Bordetella pertussis trxB Thioredoxin reductase

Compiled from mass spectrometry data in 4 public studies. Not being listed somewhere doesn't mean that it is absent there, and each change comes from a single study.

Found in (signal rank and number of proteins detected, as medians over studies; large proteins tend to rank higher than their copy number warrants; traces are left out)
cultured cells [rank 240 of 1500 (4 studies, 100 to 550)]

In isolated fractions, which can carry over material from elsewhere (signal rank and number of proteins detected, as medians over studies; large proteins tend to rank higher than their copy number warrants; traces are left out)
cultured cells, culture medium [rank 210 of 710 (1 study)]

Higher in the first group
iron-depleted vs iron-replete medium, hfq mutant — Bordetella pertussis Tohama I cultured in Steiner-Scholte medium — 1.6-fold (n=4)